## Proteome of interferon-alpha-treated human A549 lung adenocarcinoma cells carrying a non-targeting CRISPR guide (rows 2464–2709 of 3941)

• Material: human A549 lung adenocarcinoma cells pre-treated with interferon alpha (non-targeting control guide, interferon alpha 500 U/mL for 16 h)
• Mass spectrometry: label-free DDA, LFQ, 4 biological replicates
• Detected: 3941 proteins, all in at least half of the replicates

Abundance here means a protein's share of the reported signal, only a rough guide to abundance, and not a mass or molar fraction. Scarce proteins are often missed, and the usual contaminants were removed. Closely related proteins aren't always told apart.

2464. ZC3H4 (Zinc finger CCCH domain-containing protein 4); 42 ppm
2465. SON (Protein SON); 42 ppm
2466. SNAPIN (SNARE-associated protein Snapin); 42 ppm
2467. NUP54 (Nucleoporin p54); 42 ppm
2468. MT-CO1 (Cytochrome c oxidase subunit 1); 42 ppm, seen in 2 of 4
2469. CSTF3 (Cleavage stimulation factor subunit 3); 42 ppm
2470. YKT6 (Synaptobrevin homolog YKT6); 42 ppm
2471. CUL3 (Cullin-3); 42 ppm
2472. SHMT1 (Serine hydroxymethyltransferase, cytosolic); 42 ppm
2473. MRPL44 (Large ribosomal subunit protein mL44); 42 ppm
2474. MRPL40 (Large ribosomal subunit protein mL40); 42 ppm
2475. STEAP3 (Metalloreductase STEAP3); 42 ppm
2476. CYB5R1 (NADH-cytochrome b5 reductase 1); 42 ppm
2477. NRP1 (Neuropilin-1); 42 ppm
2478. GPX8 (Probable glutathione peroxidase 8); 42 ppm
2479. WASL (Actin nucleation-promoting factor WASL); 42 ppm
2480. LIMS1 (LIM and senescent cell antigen-like-containing domain protein 1); 42 ppm
2481. P4HA1 (Prolyl 4-hydroxylase subunit alpha-1); 42 ppm
2482. PTDSS2 (Phosphatidylserine synthase 2); 42 ppm, seen in 3 of 4
2483. MOB4 (MOB-like protein phocein); 42 ppm
2484. USP8 (Ubiquitin carboxyl-terminal hydrolase 8); 42 ppm
2485. PUDP (Pseudouridine-5'-phosphatase); 42 ppm
2486. PKP3 (Plakophilin-3); 42 ppm
2487. RHOG (Rho-related GTP-binding protein RhoG); 42 ppm
2488. NMI (N-myc-interactor); 42 ppm
2489. MRPS17 (Small ribosomal subunit protein uS17m); 42 ppm
2490. IFITM3/IFITM1/IFITM2 (Interferon-induced transmembrane protein 3); 42 ppm
2491. GOLGA4 (Golgin subfamily A member 4); 42 ppm
2492. C12orf57 (Protein C10); 42 ppm, seen in 2 of 4
2493. YME1L1 (ATP-dependent zinc metalloprotease YME1L1); 42 ppm
2494. RGS10 (Regulator of G-protein signaling 10); 42 ppm
2495. LIMD1 (LIM domain-containing protein 1); 41 ppm
2496. MFAP1 (Microfibrillar-associated protein 1); 41 ppm
2497. GTF3C1 (General transcription factor 3C polypeptide 1); 41 ppm
2498. DCAF13 (DDB1- and CUL4-associated factor 13); 41 ppm
2499. XAB2 (Pre-mRNA-splicing factor SYF1); 41 ppm
2500. DDB2 (DNA damage-binding protein 2); 41 ppm
2501. CDK2 (Cyclin-dependent kinase 2); 41 ppm
2502. MRPL50 (Large ribosomal subunit protein mL50); 41 ppm
2503. ASF1A (Histone chaperone ASF1A); 41 ppm
2504. ERF (ETS domain-containing transcription factor ERF); 41 ppm
2505. PCK2 (Phosphoenolpyruvate carboxykinase [GTP], mitochondrial); 41 ppm
2506. VMP1 (Vacuole membrane protein 1); 41 ppm, seen in 3 of 4
2507. WASF2 (Actin-binding protein WASF2); 41 ppm
2508. RPAP3 (RNA polymerase II-associated protein 3); 41 ppm
2509. TMX4 (Thioredoxin-related transmembrane protein 4); 41 ppm, seen in 3 of 4
2510. PTPN23 (Tyrosine-protein phosphatase non-receptor type 23); 41 ppm
2511. EIF2B1 (Translation initiation factor eIF2B subunit alpha); 41 ppm
2512. PPAT (Amidophosphoribosyltransferase); 41 ppm
2513. COX15 (Heme A synthase COX15); 41 ppm
2514. NIT1 (Deaminated glutathione amidase); 41 ppm
2515. TMEM106B (Transmembrane protein 106B); 41 ppm
2516. PPP1CC (Serine/threonine-protein phosphatase PP1-gamma catalytic subunit); 40 ppm
2517. AGTRAP (Type-1 angiotensin II receptor-associated protein); 40 ppm
2518. MIPEP (Mitochondrial intermediate peptidase); 40 ppm
2519. RAVER1 (Ribonucleoprotein PTB-binding 1); 40 ppm
2520. RNF126 (E3 ubiquitin-protein ligase RNF126); 40 ppm, seen in 3 of 4
2521. IKBKG (NF-kappa-B essential modulator); 40 ppm
2522. IAH1 (Isoamyl acetate-hydrolyzing esterase 1 homolog); 40 ppm
2523. TOP2B (DNA topoisomerase 2-beta); 40 ppm
2524. ANXA13 (Annexin A13); 40 ppm
2525. ABCC4 (ATP-binding cassette sub-family C member 4); 40 ppm
2526. IKBIP (Inhibitor of nuclear factor kappa-B kinase-interacting protein); 40 ppm
2527. DPM3 (Dolichol-phosphate mannosyltransferase subunit 3); 40 ppm
2528. EHD4 (EH domain-containing protein 4); 40 ppm
2529. LUC7L (Putative RNA-binding protein Luc7-like 1); 40 ppm
2530. NOL7 (U3 small nucleolar RNA-associated protein NOL7); 40 ppm, seen in 3 of 4
2531. DCUN1D1 (DCN1-like protein 1); 40 ppm
2532. ERLIN2 (Erlin-2); 40 ppm
2533. SEH1L (Nucleoporin SEH1); 40 ppm
2534. CTNNBL1 (Beta-catenin-like protein 1); 40 ppm
2535. GNB1 (Guanine nucleotide-binding protein G(I)/G(S)/G(T) subunit beta-1); 40 ppm
2536. GINS3 (DNA replication complex GINS protein PSF3); 40 ppm
2537. CNOT2 (CCR4-NOT transcription complex subunit 2); 40 ppm
2538. CDK12 (Cyclin-dependent kinase 12); 40 ppm
2539. RHEB (GTP-binding protein Rheb); 40 ppm
2540. EXOSC2 (Exosome complex component RRP4); 39 ppm
2541. CPPED1 (Serine/threonine-protein phosphatase CPPED1); 39 ppm
2542. WASHC5 (WASH complex subunit 5); 39 ppm
2543. VCPIP1 (Deubiquitinating protein VCPIP1); 39 ppm
2544. MRPL10 (Large ribosomal subunit protein uL10m); 39 ppm
2545. BCAR1 (Breast cancer anti-estrogen resistance protein 1); 39 ppm
2546. DDX10 (Probable ATP-dependent RNA helicase DDX10); 39 ppm
2547. KNTC1 (Kinetochore-associated protein 1); 39 ppm
2548. MRE11 (Double-strand break repair protein MRE11); 39 ppm
2549. FAM83H (Protein FAM83H); 39 ppm
2550. TACC1 (Transforming acidic coiled-coil-containing protein 1); 39 ppm
2551. SPINT2 (Kunitz-type protease inhibitor 2); 39 ppm
2552. ATAD2 (ATPase family AAA domain-containing protein 2); 39 ppm
2553. RAB32 (Ras-related protein Rab-32); 39 ppm
2554. CDK11B/CDK11A (Cyclin-dependent kinase 11B); 39 ppm
2555. NUMB (Protein numb homolog); 39 ppm
2556. ELP3 (Elongator complex protein 3); 39 ppm, seen in 3 of 4
2557. HGH1 (Protein HGH1 homolog); 39 ppm
2558. SH3GLB1 (Endophilin-B1); 39 ppm, seen in 3 of 4
2559. RBM15 (RNA-binding protein 15); 39 ppm
2560. PDHX (Pyruvate dehydrogenase protein X component, mitochondrial); 39 ppm
2561. SBDS (Ribosome maturation protein SBDS); 39 ppm
2562. MTHFD1L (Monofunctional C1-tetrahydrofolate synthase, mitochondrial); 39 ppm
2563. CDKN2AIPNL (CDKN2AIP N-terminal-like protein); 39 ppm
2564. SCARB1 (Scavenger receptor class B member 1); 39 ppm
2565. CCDC22 (Coiled-coil domain-containing protein 22); 39 ppm
2566. TTC4 (Tetratricopeptide repeat protein 4); 39 ppm, seen in 3 of 4
2567. MAPRE2 (Microtubule-associated protein RP/EB family member 2); 39 ppm
2568. MRPS5 (Small ribosomal subunit protein uS5m); 39 ppm
2569. PRPF3 (U4/U6 small nuclear ribonucleoprotein Prp3); 39 ppm
2570. CD46 (Membrane cofactor protein); 39 ppm
2571. TNFAIP2 (Tumor necrosis factor alpha-induced protein 2); 39 ppm
2572. IMP4 (U3 small nucleolar ribonucleoprotein protein IMP4); 38 ppm
2573. DIDO1 (Death-inducer obliterator 1); 38 ppm
2574. NOP10 (H/ACA ribonucleoprotein complex subunit 3); 38 ppm
2575. CNTN1 (Contactin-1); 38 ppm
2576. MIA3 (Transport and Golgi organization protein 1 homolog); 38 ppm
2577. PDS5B (Sister chromatid cohesion protein PDS5 homolog B); 38 ppm
2578. MAGED2 (Melanoma-associated antigen D2); 38 ppm
2579. TEX264 (Testis-expressed protein 264); 38 ppm, seen in 3 of 4
2580. ARL6IP4 (ADP-ribosylation factor-like protein 6-interacting protein 4); 38 ppm
2581. NUP37 (Nucleoporin Nup37); 38 ppm
2582. BROX (BRO1 domain-containing protein BROX); 38 ppm
2583. USP3 (Ubiquitin carboxyl-terminal hydrolase 3); 38 ppm
2584. CDC73 (Parafibromin); 38 ppm
2585. SHC1 (SHC-transforming protein 1); 38 ppm
2586. ZPR1 (Zinc finger protein ZPR1); 38 ppm
2587. SFXN3 (Sideroflexin-3); 38 ppm
2588. DPM1 (Dolichol-phosphate mannosyltransferase subunit 1); 38 ppm
2589. HMCN1 (Hemicentin-1); 38 ppm, seen in 3 of 4
2590. TCEAL4 (Transcription elongation factor A protein-like 4); 38 ppm
2591. AIFM2 (Ferroptosis suppressor protein 1); 38 ppm
2592. EMG1 (Ribosomal RNA small subunit methyltransferase NEP1); 38 ppm
2593. HRAS/NRAS (GTPase HRas); 38 ppm
2594. PPIL3 (Peptidyl-prolyl cis-trans isomerase-like 3); 38 ppm
2595. GHITM (Growth hormone-inducible transmembrane protein); 38 ppm
2596. ASH2L (Set1/Ash2 histone methyltransferase complex subunit ASH2); 38 ppm
2597. GALK2 (N-acetylgalactosamine kinase); 38 ppm
2598. RRP1B (Ribosomal RNA processing protein 1 homolog B); 38 ppm
2599. AAAS (Aladin); 38 ppm
2600. ISCU (Iron-sulfur cluster assembly enzyme ISCU); 38 ppm, seen in 3 of 4
2601. UFL1 (E3 UFM1-protein ligase 1); 38 ppm
2602. KIFBP (KIF-binding protein); 38 ppm
2603. MRPL42 (Large ribosomal subunit protein mL42); 38 ppm
2604. MBOAT7 (Membrane-bound acylglycerophosphatidylinositol O-acyltransferase MBOAT7); 38 ppm
2605. SDSL (Serine dehydratase-like); 38 ppm
2606. ACADSB (Short/branched chain specific acyl-CoA dehydrogenase, mitochondrial); 38 ppm
2607. DNTTIP2 (Deoxynucleotidyltransferase terminal-interacting protein 2); 37 ppm
2608. HIGD2A (HIG1 domain family member 2A, mitochondrial); 37 ppm, seen in 2 of 4
2609. PPP2R5D (Serine/threonine-protein phosphatase 2A 56 kDa regulatory subunit delta isoform); 37 ppm
2610. RBM47 (RNA-binding protein 47); 37 ppm
2611. GBF1 (Golgi-specific brefeldin A-resistance guanine nucleotide exchange factor 1); 37 ppm
2612. FTO (Alpha-ketoglutarate-dependent dioxygenase FTO); 37 ppm
2613. WDR46 (WD repeat-containing protein 46); 37 ppm
2614. ANAPC1 (Anaphase-promoting complex subunit 1); 37 ppm
2615. RAB11FIP5 (Rab11 family-interacting protein 5); 37 ppm
2616. MYADM (Myeloid-associated differentiation marker); 37 ppm, seen in 3 of 4
2617. YTHDC1 (YTH domain-containing protein 1); 37 ppm
2618. EXOC7 (Exocyst complex component 7); 37 ppm
2619. THOC1 (THO complex subunit 1); 37 ppm
2620. SDF2L1 (Stromal cell-derived factor 2-like protein 1); 37 ppm
2621. ATP6V1C1 (V-type proton ATPase subunit C 1); 37 ppm
2622. AURKA (Aurora kinase A); 37 ppm
2623. STAT2 (Signal transducer and activator of transcription 2); 37 ppm
2624. MRPS18B (Small ribosomal subunit protein mS40); 37 ppm
2625. RAD21 (Double-strand-break repair protein rad21 homolog); 37 ppm
2626. ECT2 (Protein ECT2); 37 ppm
2627. PRRC2A (Protein PRRC2A); 37 ppm
2628. NOL9 (Polynucleotide 5'-hydroxyl-kinase NOL9); 37 ppm
2629. MIEN1 (Migration and invasion enhancer 1); 37 ppm
2630. PUS1 (Pseudouridylate synthase 1 homolog); 37 ppm
2631. GSK3A (Glycogen synthase kinase-3 alpha); 37 ppm
2632. SZRD1 (SUZ RNA-binding domain-containing); 37 ppm
2633. TFB2M (Dimethyladenosine transferase 2, mitochondrial); 37 ppm
2634. DUSP23 (Dual specificity protein phosphatase 23); 37 ppm
2635. LNPEP (Leucyl-cystinyl aminopeptidase); 37 ppm
2636. DDX60 (Probable ATP-dependent RNA helicase DDX60); 37 ppm, seen in 3 of 4
2637. PIGT (GPI-anchor transamidase component PIGT); 37 ppm
2638. PEF1 (Peflin); 37 ppm
2639. AKT2 (RAC-beta serine/threonine-protein kinase); 37 ppm
2640. CMTR1 (Cap-specific mRNA (nucleoside-2'-O-)-methyltransferase 1); 37 ppm, seen in 3 of 4
2641. NIF3L1 (NIF3-like protein 1); 37 ppm
2642. TMX3 (Protein disulfide-isomerase TMX3); 36 ppm
2643. MRPL43 (Large ribosomal subunit protein mL43); 36 ppm
2644. ELMO1 (Engulfment and cell motility protein 1); 36 ppm, seen in 3 of 4
2645. PXN (Paxillin); 36 ppm
2646. THOC2 (THO complex subunit 2); 36 ppm
2647. CD2BP2 (CD2 antigen cytoplasmic tail-binding protein 2); 36 ppm
2648. ERGIC2 (Endoplasmic reticulum-Golgi intermediate compartment protein 2); 36 ppm, seen in 3 of 4
2649. POLR1E (DNA-directed RNA polymerase I subunit RPA49); 36 ppm
2650. POLD1 (DNA polymerase delta catalytic subunit); 36 ppm
2651. LGALS8 (Galectin-8); 36 ppm, seen in 3 of 4
2652. TBC1D10B (TBC1 domain family member 10B); 36 ppm
2653. MRPS6 (Small ribosomal subunit protein bS6m); 36 ppm, seen in 3 of 4
2654. RAB8B (Ras-related protein Rab-8B); 36 ppm
2655. GPHN (Gephyrin); 36 ppm
2656. DHX57 (Putative ATP-dependent RNA helicase DHX57); 36 ppm
2657. SNX8 (Sorting nexin-8); 36 ppm
2658. NDUFV3 (NADH dehydrogenase [ubiquinone] flavoprotein 3, mitochondrial); 36 ppm
2659. IREB2 (Iron-responsive element-binding protein 2); 36 ppm, seen in 3 of 4
2660. FAM114A1 (Protein NOXP20); 36 ppm
2661. AP3S1 (AP-3 complex subunit sigma-1); 36 ppm
2662. NUDT9 (ADP-ribose pyrophosphatase, mitochondrial); 36 ppm
2663. ARMC6 (Armadillo repeat-containing protein 6); 36 ppm
2664. AP2A1 (AP-2 complex subunit alpha-1); 36 ppm
2665. PDE12 (2',5'-phosphodiesterase 12); 36 ppm
2666. DNAJC1 (DnaJ homolog subfamily C member 1); 36 ppm
2667. RTCA (RNA 3'-terminal phosphate cyclase); 36 ppm, seen in 3 of 4
2668. SH3GL1 (Endophilin-A2); 36 ppm
2669. ACBD5 (Acyl-CoA-binding domain-containing protein 5); 36 ppm
2670. TATDN1 (Deoxyribonuclease TATDN1); 36 ppm
2671. APP (Amyloid-beta precursor protein); 35 ppm
2672. MKRN2 (E3 ubiquitin-protein ligase makorin-2); 35 ppm
2673. NFIC (Nuclear factor 1 C-type); 35 ppm
2674. APIP (Methylthioribulose-1-phosphate dehydratase); 35 ppm, seen in 3 of 4
2675. RUFY1 (RUN and FYVE domain-containing protein 1); 35 ppm
2676. GALNT7 (N-acetylgalactosaminyltransferase 7); 35 ppm
2677. NFKBIB (NF-kappa-B inhibitor beta); 35 ppm
2678. MRPL55 (Large ribosomal subunit protein mL55); 35 ppm, seen in 3 of 4
2679. MORF4L1 (Mortality factor 4-like protein 1); 35 ppm
2680. UPP1 (Uridine phosphorylase 1); 35 ppm
2681. RBM27 (RNA-binding protein 27); 35 ppm
2682. PCYT1A/PCYT1B (Choline-phosphate cytidylyltransferase A); 35 ppm
2683. WDHD1 (WD repeat and HMG-box DNA-binding protein 1); 35 ppm
2684. CCDC137 (Coiled-coil domain-containing protein 137); 35 ppm
2685. TOLLIP (Toll-interacting protein); 35 ppm
2686. MOCS2 (Molybdopterin synthase catalytic subunit); 35 ppm, seen in 3 of 4
2687. TBC1D15 (TBC1 domain family member 15); 35 ppm
2688. MRPS33 (Small ribosomal subunit protein mS33); 35 ppm
2689. MAGT1 (Dolichyl-diphosphooligosaccharide--protein glycosyltransferase subunit MAGT1); 35 ppm, seen in 3 of 4
2690. CNN2 (Calponin-2); 35 ppm
2691. RIDA (2-iminobutanoate/2-iminopropanoate deaminase); 35 ppm
2692. DIMT1 (Dimethyladenosine transferase); 35 ppm
2693. LSM2 (U6 snRNA-associated Sm-like protein LSm2); 35 ppm
2694. TMED3 (Transmembrane emp24 domain-containing protein 3); 35 ppm, seen in 3 of 4
2695. PRKAA1 (5'-AMP-activated protein kinase catalytic subunit alpha-1); 35 ppm
2696. CA8 (Carbonic anhydrase-related protein); 35 ppm
2697. RPIA (Ribose-5-phosphate isomerase); 35 ppm
2698. TM9SF4 (Transmembrane 9 superfamily member 4); 35 ppm
2699. TAF10 (Transcription initiation factor TFIID subunit 10); 35 ppm
2700. GLYR1 (Cytokine-like nuclear factor N-PAC); 35 ppm
2701. PURA (Transcriptional activator protein Pur-alpha); 35 ppm, seen in 2 of 4
2702. METTL3 (N(6)-adenosine-methyltransferase catalytic subunit METTL3); 35 ppm
2703. INTS3 (Integrator complex subunit 3); 35 ppm
2704. NDUFA7 (NADH dehydrogenase [ubiquinone] 1 alpha subcomplex subunit 7); 35 ppm
2705. YIF1A (Protein YIF1A); 35 ppm, seen in 3 of 4
2706. WASHC4 (WASH complex subunit 4); 35 ppm
2707. CDK4 (Cyclin-dependent kinase 4); 34 ppm
2708. RPRD2 (Regulation of nuclear pre-mRNA domain-containing protein 2); 34 ppm
2709. PM20D2 (Xaa-Arg dipeptidase); 34 ppm